## PE 24:0_18:2

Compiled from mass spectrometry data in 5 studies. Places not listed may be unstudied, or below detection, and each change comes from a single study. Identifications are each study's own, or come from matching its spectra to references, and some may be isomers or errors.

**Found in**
- MIA PaCa-2 cells (Homo sapiens)	2 studies
- aerial parts (Arabidopsis thaliana)	1 study
- shoot (Arabidopsis thaliana)	1 study
- whole body (Haemonchus contortus)	1 study
- PANC-1 cells (Homo sapiens)	1 study
- RCC4 cells (Homo sapiens)	1 study
- small intestine (Mus musculus)	1 study
- aerial parts (Oryza sativa)	1 study
- aerial parts (Solanum melongena)	1 study